Title: BP2502, Uncharacterized protein, Bordetella pertussis

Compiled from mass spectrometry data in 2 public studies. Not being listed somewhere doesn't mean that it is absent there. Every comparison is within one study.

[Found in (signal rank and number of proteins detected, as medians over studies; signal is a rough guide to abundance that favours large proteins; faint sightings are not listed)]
* cultured cells — rank 900 of 1400 (1 study)

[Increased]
* iron-depleted vs iron-replete medium, wild type [Bordetella pertussis Tohama I cultured in Steiner-Scholte medium]: quantified only in WT iron-depleted (n=4)

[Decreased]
* hfq deletion vs wild type, both in iron-depleted medium [Bordetella pertussis Tohama I cultured in Steiner-Scholte medium]: quantified only in WT iron-depleted (n=4)